**Centromere protein W (CENPW), Homo sapiens [Q5EE01]**

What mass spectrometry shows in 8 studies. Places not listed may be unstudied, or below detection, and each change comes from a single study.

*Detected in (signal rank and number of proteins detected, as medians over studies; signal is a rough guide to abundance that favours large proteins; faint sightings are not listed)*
• trophectoderm-like cells; no. 2900 of 8600 (1 study)
• CD4+ T cells; no. 4100 of 7700 (1 study)

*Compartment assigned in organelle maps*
• nucleus; NCI-H1975 cells, NCI-H2009 cells
• nucleus, including nucleolus; HCC827 cells, NCI-H322 cells

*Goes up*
• human HEK293T cells; chronic heat stress 39 °C for 1 day vs 37 °C, wild type: 1.5× (n=3)
• human HEK293T cells; chronic heat stress 39 °C for 1 day vs 37 °C, Hsp90β knockout: 1.5× (n=3)
• human IMR90 lung fibroblasts; 8 uM Bortezomib (4 h) vs untreated, proliferative cells: quantified only in Prolif. + Bortezomib (n=4)
• human IMR90 lung fibroblasts; 8 uM Bortezomib (4 h) vs untreated, senescent cells: quantified only in Senescent + Bortezomib (n=4)

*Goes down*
• human IMR90 lung fibroblasts; replicative senescence vs proliferative, both treated with 8 uM Bortezomib for 4 h: 1.8× (n=4)
• human SH-SY5Y neuroblastoma cells; differentiated vs undifferentiated, wild type: 120× (n=3)
• human naive pluripotent stem cells differentiated in 2D culture toward trophectoderm; 2% DMSO vs N2B27 medium without DMSO: 1.5×

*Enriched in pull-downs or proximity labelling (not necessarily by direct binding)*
• anti-HA pull-downs from human cultured cells arrested in mitosis with nocodazole and treated with BI-2536; PLK1-3HA pull-down vs control pull-down: 21× (n=6)